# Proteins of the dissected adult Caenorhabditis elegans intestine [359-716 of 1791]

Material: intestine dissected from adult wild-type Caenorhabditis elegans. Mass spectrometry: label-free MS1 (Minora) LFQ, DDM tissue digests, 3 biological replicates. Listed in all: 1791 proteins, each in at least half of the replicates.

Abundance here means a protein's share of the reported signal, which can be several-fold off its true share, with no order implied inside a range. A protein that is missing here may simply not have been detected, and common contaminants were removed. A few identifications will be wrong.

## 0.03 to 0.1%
* acdh-9 (Acyl CoA DeHydrogenase)
* acds-10 (ACaD (ACAD, acyl-CoA Dehydrogenase) Sequence homolog)
* aco-1 (Cytoplasmic aconitate hydratase)
* acs-13 (Long-chain-fatty-acid--CoA ligase)
* arf-1 (ADP-ribosylation factor 1-like 2)
* asp-4 (Aspartic protease 4)
* atad-3 (ATPase family AAA domain-containing protein 3)
* atln-1 (GB1/RHD3-type G domain-containing protein)
* B0250.5 (Probable 3-hydroxyisobutyrate dehydrogenase, mitochondrial)
* C12D12.1 (IgGFc_binding domain-containing protein)
* C14B9.10 (Complex III subunit 9)
* C34C12.8 (GrpE protein homolog, mitochondrial)
* C49C3.4 (EGF-like domain-containing protein)
* cdr-4 (CaDmium Responsive)
* CELE_F44E5.1 (ATP synthase subunit e, mitochondrial)
* CELE_F45H10.3 (NADH dehydrogenase [ubiquinone] 1 alpha subcomplex subunit 7)
* CELE_H03A11.2 (NLPC_P60 domain-containing protein)
* CELE_K07E3.4 (formate--tetrahydrofolate ligase)
* CELE_K08D8.6 (CUB_2 domain-containing protein)
* CELE_K12C11.1 (AMP_N domain-containing protein)
* CELE_R193.2 (VWFA domain-containing protein)
* CELE_T09B4.8 (Alanine--glyoxylate aminotransferase 2, mitochondrial)
* CELE_T12B3.3 (GP-PDE domain-containing protein)
* CELE_W10C8.5 (arginine kinase)
* CELE_Y55F3AM.13 (FH2 domain-containing protein)
* CELE_Y63D3A.7 (NADH dehydrogenase [ubiquinone] 1 alpha subcomplex subunit 2)
* clec-150 (C-type lectin domain-containing protein)
* cpr-6 (Cathepsin B-like cysteine proteinase 6)
* cpz-1 (Cathepsin Z-1)
* cyn-7 (Peptidyl-prolyl cis-trans isomerase 7)
* cytb-5.2 (Cytochrome b5 heme-binding domain-containing protein)
* dhs-6 (SCP2 domain-containing protein)
* dlst-1 (Dihydrolipoyllysine-residue succinyltransferase component of 2-oxoglutarate dehydrogenase complex, mitochondrial)
* eef-1B.1 (Probable elongation factor 1-beta/1-delta 1)
* egl-45 (Eukaryotic translation initiation factor 3 subunit A)
* elo-5 (Long chain fatty acid elongase 5)
* eps-8 (SH3 domain-containing protein)
* F09E5.3 (Putative deoxyribose-phosphate aldolase)
* F37C4.5 (Protein F37C4.5)
* F46H5.3 (Probable arginine kinase F46H5.3)
* F56F10.1 (Putative serine protease F56F10.1)
* fard-1 (Fatty acyl-CoA reductase)
* fat-6 (Delta(9)-fatty-acid desaturase fat-6)
* gpd-2 (Glyceraldehyde-3-phosphate dehydrogenase 2)
* gst-36 (Probable glutathione S-transferase gst-36)
* gstk-1 (Glutathione S-transferase kappa 1)
* hel-1 (Spliceosome RNA helicase DDX39B homolog)
* hsp-110 (Heat shock protein 110)
* idh-1 (Isocitrate dehydrogenase)
* ifp-1 (Intermediate filament protein ifp-1)
* inf-1 (Eukaryotic initiation factor 4A)
* K11H3.3 (Putative tricarboxylate transport protein, mitochondrial)
* kin-2 (cAMP-dependent protein kinase regulatory subunit)
* larp-1 (La-related protein 1)
* lbp-2 (Fatty acid-binding protein homolog 2)
* lmn-1 (Lamin-1)
* lpd-5 (NADH dehydrogenase [ubiquinone] iron-sulfur protein 4, mitochondrial)
* mdh-1 (Malate dehydrogenase, cytoplasmic)
* ndk-1 (Nucleoside diphosphate kinase)
* nduf-11 (NADH Ubiquinone oxidoreductase Fe-S protein)
* nduf-9 (NmrA domain-containing protein)
* nuo-2 (NADH dehydrogenase [ubiquinone] iron-sulfur protein 3, mitochondrial)
* ostb-1 (Dolichyl-diphosphooligosaccharide--protein glycosyltransferase 48 kDa subunit)
* pas-4 (Proteasome subunit alpha type-7)
* pccb-1 (Propionyl Coenzyme A Carboxylase Beta subunit)
* pcp-3 (Prolyl Carboxy Peptidase like)
* pept-1 (Peptide transporter family 1)
* pes-9 (M20_dimer domain-containing protein)
* pgp-2 (p-GlycoProtein related)
* pmp-1 (Peroxisomal Membrane Protein related)
* pmt-2 (Phosphoethanolamine N-methyltransferase 2)
* prdx-3 (Probable peroxiredoxin prdx-3)
* pud-4 (PUD1_2 domain-containing protein)
* pyk-1 (Pyruvate kinase)
* rab-11.1 (Ras-related protein rab-11.1)
* rab-7 (RAB family)
* rbm-3.2 (RRM domain-containing protein)
* rpl-31 (Large ribosomal subunit protein eL31)
* rpl-37A (Large ribosomal subunit protein eL43)
* rpt-5 (26S protease regulatory subunit 6A)
* sams-1 (Probable S-adenosylmethionine synthase 1)
* sar-1 (Small COPII coat GTPase SAR1)
* snu-13 (Small nuclear ribonucleoprotein associated homolog 13)
* sqd-1 (Homologous to Drosophila SQD (Squid) protein)
* T26C12.1 (2-hydroxyacyl-CoA lyase 2)
* ugt-23 (UDP-glucuronosyltransferase)
* ugt-26 (UDP-glucuronosyltransferase)
* ugt-46 (Putative UDP-glucuronosyltransferase ugt-46)
* unc-108 (Ras-related protein Rab-2)
* unc-70 (Spectrin beta chain)

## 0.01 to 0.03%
* aagr-2 (P-type domain-containing protein)
* aagr-3 (DUF5110 domain-containing protein)
* abts-1 (Anion exchange protein)
* acbp-1 (Acyl-CoA-binding protein homolog 1)
* acdh-10 (Probable medium-chain specific acyl-CoA dehydrogenase 10, mitochondrial)
* acdh-11 (Acyl-CoA dehydrogenase family member 11)
* acdh-3 (Acyl CoA DeHydrogenase)
* acdh-7 (Acyl CoA DeHydrogenase)
* acl-1 (Putative 1-acyl-sn-glycerol-3-phosphate acyltransferase acl-1)
* acox-1.1 (Acyl-coenzyme A oxidase acox-1.1)
* acox-1.2 (Acyl-coenzyme A oxidase acox-1.2)
* acox-1.5 (Probable acyl-coenzyme A oxidase acox-1.5)
* acs-11 (Fatty Acid CoA Synthetase family)
* acs-22 (Fatty Acid CoA Synthetase family)
* acs-4 (Fatty Acid CoA Synthetase family)
* adk-1 (Adenosine kinase)
* arp-1 (Actin-Related Proteins)
* asg-1 (Probable ATP synthase subunit g 1, mitochondrial)
* asna-1 (ATPase asna-1)
* asp-14 (Peptidase A1 domain-containing protein)
* C03F11.3 (Uncharacterized protein C03F11.3)
* C07D8.6 (Aldo_ket_red domain-containing protein)
* C14B9.2 (Probable protein disulfide-isomerase A4)
* C15H9.9 (Protein sleepless)
* C16A3.5 (NADH dehydrogenase [ubiquinone] 1 beta subcomplex subunit 9)
* C17C3.1 (Acyl-coenzyme A thioesterase 8)
* C18E9.4 (NADH dehydrogenase [ubiquinone] 1 beta subcomplex subunit 3)
* C18E9.5 (Conserved domain protein)
* C23H5.8 (Reelin domain-containing protein)
* C24B9.3 (VWFA domain-containing protein)
* C26B9.5 (Serine protease K12H4.7)
* C28H8.3 (Uncharacterized helicase C28H8.3)
* C29F3.7 (CUB_2 domain-containing protein)
* C31H5.6 (BAAT/acyl-CoA thioester hydrolase protein)
* C34B2.8 (NADH dehydrogenase [ubiquinone] 1 alpha subcomplex subunit 13)
* C50B6.7 (Alpha-amylase)
* cah-3 (Putative carbonic anhydrase 3)
* cah-5 (Putative carbonic anhydrase 5)
* car-1 (Protein LSM14 homolog car-1)
* cct-1 (T-complex protein 1 subunit alpha)
* cct-2 (T-complex protein 1 subunit beta)
* cct-4 (T-complex protein 1 subunit delta)
* cct-5 (T-complex protein 1 subunit epsilon)
* cct-6 (T-complex protein 1 subunit zeta)
* cct-7 (T-complex protein 1 subunit eta)
* cct-8 (T-complex protein 1 subunit theta)
* cdc-48.1 (Transitional endoplasmic reticulum ATPase homolog 1)
* cdkr-3 (CDK5RAP3 protein homolog)
* cdr-2 (CaDmium Responsive)
* cdr-6 (CaDmium Responsive)
* CELE_F21D5.3 (Plastocyanin-like domain-containing protein)
* CELE_F33H2.6 (TPR_REGION domain-containing protein)
* CELE_F35E12.10 (CUB_2 domain-containing protein)
* CELE_F37C12.3 (Acyl carrier protein)
* CELE_F38A1.8 (SRP54 domain-containing protein)
* CELE_F42A10.6 (MD-2-related lipid-recognition domain-containing protein)
* CELE_F42G8.10 (NADH dehydrogenase [ubiquinone] 1 beta subcomplex subunit 11, mitochondrial)
* CELE_F46G10.1 (BTB domain-containing protein)
* CELE_F46H5.7 (AMPK1_CBM domain-containing protein)
* CELE_F49E2.2 (SH3 domain-containing protein)
* CELE_F49E2.5 (Nucleolar protein 16)
* CELE_K11H12.4 (CUB_2 domain-containing protein)
* CELE_R07E3.1 (Pept_C1 domain-containing protein)
* CELE_R08E3.1 (EGF-like domain-containing protein)
* CELE_R09H10.5 (EGF-like domain-containing protein)
* CELE_R10H10.3 (CUB domain-containing protein)
* CELE_R186.3 (Signal recognition particle receptor subunit beta)
* CELE_T02G5.7 (Acetyl-CoA C-acetyltransferase)
* CELE_T24H7.2 (Hypoxia up-regulated protein 1)
* CELE_W02B12.1 (Lipase_GDSL domain-containing protein)
* CELE_W04C9.2 (MICOS complex subunit MIC13)
* CELE_Y32F6A.5 (Retinoid-inducible serine carboxypeptidase)
* CELE_Y37E11AM.3 (3-dehydrosphinganine reductase)
* CELE_Y47G6A.22 (DeHydrogenases, Short chain)
* CELE_Y49E10.16 (Lipase_3 domain-containing protein)
* CELE_Y51H1A.3 (NADH dehydrogenase [ubiquinone] 1 beta subcomplex subunit 8, mitochondrial)
* CELE_Y54F10AM.5 (NADH dehydrogenase [ubiquinone] 1 alpha subcomplex subunit 8)
* CELE_Y71H2AM.4 (NADH dehydrogenase [ubiquinone] 1 subunit C2)
* CELE_Y7A5A.1 (FAD-binding PCMH-type domain-containing protein)
* CELE_ZK1055.7 (Protein F37C4.5)
* CELE_ZK1193.2 (VWFA domain-containing protein)
* CELE_ZK1307.8 (Glucosidase 2 subunit beta)
* cest-2.2 (COesterase domain-containing protein)
* chch-3 (MICOS complex subunit MIC19)
* cif-1 (COP9/Signalosome and eIF3 complex-shared subunit 1)
* cisd-1 (CDGSH iron-sulfur domain-containing protein 2 homologue)
* cisd-3.2 (CDGSH Iron Sulfur Domain protein homolog)
* clec-63 (C-type LECtin)
* clec-65 (C-type LECtin)
* clic-1 (Clathrin light chain)
* clu-1 (Clustered mitochondria protein homolog)
* cmd-1 (Calmodulin)
* cnx-1 (Calnexin)
* copb-1 (Coatomer subunit beta)
* copb-2 (Probable coatomer subunit beta')
* copd-1 (Probable coatomer subunit delta)
* cope-1 (Coatomer subunit epsilon)
* copg-1 (Probable coatomer subunit gamma)
* cox-6c (COX6C domain-containing protein)
* cpr-1 (Gut-specific cysteine proteinase)
* cpr-4 (Cathepsin B-like cysteine proteinase 4)
* cpr-5 (Cathepsin B-like cysteine proteinase 5)
* cpr-9 (Pept_C1 domain-containing protein)
* cpz-2 (cathepsin X)
* cri-3 (Conserved regulator of innate immunity protein 3)
* cyn-3 (Peptidyl-prolyl cis-trans isomerase 3)
* cyp-35a2 (CYtochrome P450 family)
* daf-41 (Co-chaperone protein daf-41)
* ddx-17 (RNA helicase)
* dhc-1 (Dynein heavy chain, cytoplasmic)
* dhod-1 (Dihydroorotate dehydrogenase (quinone), mitochondrial)
* dhrs-4 (Dehydrogenase/reductase SDR family member 4)
* dif-1 (Protein dif-1)
* dnj-20 (DnaJ homolog dnj-20)
* dnj-29 (J domain-containing protein)
* dnj-7 (J domain-containing protein)
* dnpp-1 (Aspartyl aminopeptidase)
* dsc-4 (Microsomal triglyceride transfer protein homolog)
* ech-4 (ACB domain-containing protein)
* eif-3.B (Eukaryotic translation initiation factor 3 subunit B)
* eif-3.C (Eukaryotic translation initiation factor 3 subunit C)
* eif-3.K (Eukaryotic translation initiation factor 3 subunit K)
* eif-3.L (Eukaryotic translation initiation factor 3 subunit L)
* elo-1 (Long chain fatty acid elongase 1)
* epi-1 (Laminin-like protein epi-1)
* erp-44.1 (Thioredoxin domain-containing protein)
* exc-15 (Aldo_ket_red domain-containing protein)
* F37H8.5 (GILT-like protein F37H8.5)
* F54A3.5 (MICOS complex subunit Mic10)
* fars-3 (Phenylalanine--tRNA ligase beta subunit)
* fat-3 (Delta(6)-fatty-acid desaturase fat-3)
* fat-4 (Delta(5) fatty acid desaturase fat-4)
* fkb-1 (peptidylprolyl isomerase)
* ftt-2 (14-3-3-like protein 2)
* garr-1 (Probable H/ACA ribonucleoprotein complex subunit 1-like protein)
* gas-1 (Probable NADH dehydrogenase [ubiquinone] iron-sulfur protein 2, mitochondrial)
* gba-4 (Putative glucosylceramidase 4)
* gcn-1 (TOG domain-containing protein)
* gcsh-1 (Glycine cleavage system H protein)
* gcsh-2 (Glycine cleavage system H protein)
* ges-1 (Gut esterase 1)
* got-2.2 (Aspartate aminotransferase)
* gst-1 (Glutathione S-transferase P)
* gst-6 (Probable glutathione S-transferase 6)
* gtbp-1 (Ras GTPase-activating protein-binding protein gtbp-1)
* haf-4 (ABC-type antigen peptide transporter)
* his-40 (Histone H3)
* hpd-1 (4-hydroxyphenylpyruvate dioxygenase)
* hrpr-1 (Heterogeneous nuclear RibonucleoProtein (HnRNP) R homolog)
* icl-1 (Bifunctional glyoxylate cycle protein)
* idhb-1 (Probable isocitrate dehydrogenase [NAD] subunit beta, mitochondrial)
* ifg-1 (MIF4G domain-containing protein)
* ifo-1 (Intermediate Filament Organize)
* ile-1 (ERGIC-53-like protein)
* imb-3 (Importin N-terminal domain-containing protein)
* imp-2 (Intramembrane protease 2)
* inx-15 (Innexin)
* itx-1 (InTestinal NeureXin-like)
* laf-1 (ATP-dependent RNA helicase laf-1)
* lap-2 (Putative aminopeptidase W07G4.4)
* lbp-9 (Fatty acid-binding protein homolog 9)
* let-721 (Electron transfer flavoprotein-ubiquinone oxidoreductase, mitochondrial)
* letm-1 (LETM1 (Leucine zipper, EF-hand, TransMembrane mitochondrial protein) homolog)
* lys-4 (LYSozyme)
* lys-8 (LYSozyme)
* mans-2 (Mannosyl-oligosaccharide 1,2-alpha-mannosidase mans-2)
* maph-1.1 (Microtubule-associated protein homolog maph-1.1)
* marb-1 (Isochorismatase domain-containing protein)
* mca-3 (Calcium-transporting ATPase)
* mct-4 (MFS_4 domain-containing protein)
* mct-6 (MFS domain-containing protein)
* men-1 (Malic enzyme)
* moma-1 (MICOS complex subunit MIC27)
* mpc-1 (Probable mitochondrial pyruvate carrier 1)
* mrp-5 (Multidrug resistance-associated protein 5)
* ncs-2 (Neuronal calcium sensor 2)
* ndua-12 (Probable NADH dehydrogenase [ubiquinone] 1 alpha subcomplex subunit 12)
* ndub-2 (Probable NADH dehydrogenase [ubiquinone] 1 beta subcomplex subunit 2, mitochondrial)
* ndub-7 (NADH dehydrogenase [ubiquinone] 1 beta subcomplex subunit 7)
* nduf-2.2 (Complex I-49kD)
* nduf-5 (NADH dehydrogenase [ubiquinone] iron-sulfur protein 5)
* nex-1 (Annexin)
* nkb-1 (Sodium/potassium-transporting ATPase subunit beta-1)
* nlp-40 (Neuropeptide-like peptides nlp-40)
* nlp-77 (DUF148 domain-containing protein)
* npa-1 (Nematode Polyprotein Allergen related)
* nra-2 (Nicalin)
* nucl-1 (Nucleolin homolog 1)
* nuo-1 (NADH dehydrogenase [ubiquinone] flavoprotein 1, mitochondrial)
* ola-1 (Obg-like ATPase 1)
* paa-1 (Probable serine/threonine-protein phosphatase PP2A regulatory subunit)
* pam-1 (Puromycin-sensitive aminopeptidase)
* pas-1 (Proteasome subunit alpha type-6)
* pas-2 (Proteasome subunit alpha type-2)
* pas-3 (Proteasome subunit alpha type-4)
* pas-6 (Proteasome subunit alpha type-1)
* pas-7 (Proteasome subunit alpha type-3)
* pbo-1 (EF-hand domain-containing protein)
* pbs-2 (Proteasome subunit beta)
* pbs-6 (Proteasome subunit beta type-1)
* pbs-7 (Proteasome subunit beta)
* pcca-1 (Propionyl-CoA carboxylase alpha chain, mitochondrial)
* pck-2 (phosphoenolpyruvate carboxykinase (GTP))
* pcp-1 (Putative serine protease pcp-1)
* pcyt-1 (Putative choline-phosphate cytidylyltransferase)
* pfn-1 (Profilin-1)
* pgk-1 (Probable phosphoglycerate kinase)
* pgp-6 (p-GlycoProtein related)
* phb-2 (Mitochondrial prohibitin complex protein 2)
* plp-1 (Transcriptional activator plp-1)
* pqn-52 (Prion-like-(Q/N-rich)-domain-bearing protein)
* ptr-24 (SSD domain-containing protein)
* pycr-1 (pyrroline-5-carboxylate reductase)
* pyp-1 (Inorganic pyrophosphatase 1)
* R53.4 (Putative ATP synthase subunit f, mitochondrial)
* rab-10 (Ras-related protein Rab-10)
* rab-5 (RAB family)
* rars-1 (Probable arginine--tRNA ligase, cytoplasmic)
* ril-1 (RNAi-Induced Longevity)
* rpl-11.2 (Large ribosomal subunit protein uL5B)
* rpn-1 (26S proteasome non-ATPase regulatory subunit 2)
* rpn-2 (26S proteasome non-ATPase regulatory subunit 1)
* rpn-3 (26S proteasome non-ATPase regulatory subunit 3)
* rpn-6.1 (Probable 26S proteasome regulatory subunit rpn-6.1)
* rpn-8 (MPN domain-containing protein)
* rpn-9 (26S proteasome non-ATPase regulatory subunit 13)
* rpt-1 (26S proteasome regulatory subunit 7)
* rpt-2 (Probable 26S proteasome regulatory subunit 4)
* rpt-3 (Probable 26S proteasome regulatory subunit 6B)
* rpt-4 (Probable 26S proteasome regulatory subunit 10B)
* rpt-6 (26S proteasome regulatory subunit 8)
* rsp-3 (Probable splicing factor, arginine/serine-rich 3)
* sars-1 (Probable serine--tRNA ligase, cytoplasmic)
* sdhb-1 (Succinate dehydrogenase [ubiquinone] iron-sulfur subunit, mitochondrial)
* sec-61.G (Protein transport protein Sec61 subunit gamma)
* sft-4 (Surfeit locus protein 4 homolog)
* sod-2 (Superoxide dismutase [Mn] 1, mitochondrial)
* spcs-2 (Signal peptidase complex subunit 2)
* spcs-3 (Signal peptidase complex subunit 3)
* sptl-2 (Serine palmitoyltransferase 2)
* sptl-3 (Serine palmitoyltransferase 3)
* srpa-72 (Signal recognition particle subunit SRP72)
* ssb-1 (Sjogren Syndrome antigen B homolog)
* sucg-1 (Succinate--CoA ligase [GDP-forming] subunit beta, mitochondrial)
* sucl-2 (Succinate--CoA ligase)
* tald-1 (Transaldolase)
* tfg-1 (Protein tfg-1)
* tin-44 (Probable mitochondrial import inner membrane translocase subunit tin-44)
* tmed-10 (GOLD domain-containing protein)
* tmed-4 (GOLD domain-containing protein)
* tomm-20 (Mitochondrial import receptor subunit TOM20 homolog)
* tomm-70 (Mitochondrial import receptor subunit tomm-70)
* tpi-1 (Triosephosphate isomerase)
* trap-3 (Translocon-associated protein subunit gamma)
* tsfm-1 (Elongation factor Ts, mitochondrial)
* ttr-16 (Transthyretin-like protein 16)
* uba-1 (UBA_e1_C domain-containing protein)
* ubh-4 (Ubiquitin carboxyl-terminal hydrolase ubh-4)
* uggt-1 (UDP-Glucose Glycoprotein glucosylTransferase)
* ugt-1 (glucuronosyltransferase)
* ugt-16 (UDP-glucuronosyltransferase)
* vha-1 (V-type proton ATPase 16 kDa proteolipid subunit c 1)
* vha-20 (Vacuolar H ATPase)
* vpr-1 (Major sperm protein)
* vwa-8 (VWFA domain-containing protein)
* wah-1 (Worm AIF (Apoptosis inducing factor) Homolog)
* Y37D8A.2 (Putative phospholipase B-like 1)
* ZK1320.3 (Uncharacterized protein ZK1320.3)